Title: Proteins captured with the circular RNA circPDE4B versus a scrambled probe in human neural progenitor cells

circPDE4B is an abundant circular RNA made by back-splicing of the PDE4B gene; it is unusually plentiful relative to its linear transcript and is reduced in Alzheimer's disease brain. Human iPSC-derived neural progenitor cells were UV-crosslinked to fix RNA–protein contacts. Lysates were then incubated with a biotinylated oligonucleotide spanning the circPDE4B back-splice junction, or with a scrambled control oligonucleotide. Complexes were captured on streptavidin beads and the proteins digested on the beads for mass spectrometry.

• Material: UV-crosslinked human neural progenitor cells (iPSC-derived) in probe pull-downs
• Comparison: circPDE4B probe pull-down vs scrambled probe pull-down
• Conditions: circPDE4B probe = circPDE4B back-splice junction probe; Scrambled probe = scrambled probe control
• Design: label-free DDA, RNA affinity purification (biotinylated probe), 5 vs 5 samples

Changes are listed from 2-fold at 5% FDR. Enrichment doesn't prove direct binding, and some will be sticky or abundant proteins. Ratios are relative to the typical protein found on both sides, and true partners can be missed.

Of 914 proteins compared, 23 were enriched.

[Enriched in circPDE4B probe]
Symbol	Fold	Replicates agreeing
PEG10	13-fold	5/5
RBPMS	11-fold	5/5
CCAR1	5.7-fold	5/5
RBPMS2	5.6-fold	5/5
HNRNPC	5.1-fold	5/5
ACLY	4.1-fold	5/5
CD2BP2	4-fold	5/5
SNRNP200	3.6-fold	5/5
PCBP2	3.3-fold	5/5
HNRNPH3	3.2-fold	5/5
PCBP1	3.1-fold	5/5
RALY	2.8-fold	5/5
PRPF8	2.5-fold	5/5
PRPF6	2.5-fold	5/5
EFTUD2	2.5-fold	5/5
SNRPA	2.4-fold	5/5
NOVA1	2.3-fold	5/5
SNRNP40	2.3-fold	5/5
CPSF7	2.1-fold	5/5
CPSF6	2.1-fold	5/5
SRSF2	2.1-fold	5/5

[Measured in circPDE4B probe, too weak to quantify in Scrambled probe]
Gene name	Replicates detected
GEMIN5	5/5
AAR2	5/5

The proteins enriched with circPDE4B are mostly RNA-binding proteins: U5 snRNP and spliceosome components (SNRNP200, PRPF8, PRPF6, EFTUD2, SNRNP40), poly(rC)-binding proteins PCBP1 and PCBP2, hnRNPs, the CPSF6–CPSF7 cleavage factor, and RBPMS and RBPMS2. GEMIN5, a component of the SMN complex that also acts in translation, and AAR2 were detected only with the circPDE4B probe. Some captured proteins may be bound indirectly through other RNAs or proteins in the complex, so enrichment does not by itself show direct binding to the circRNA. All pull-downs used one neural progenitor cell line from a single donor, with lysates pooled and then split across the five replicates per probe, so the replicates reflect technical rather than biological variation.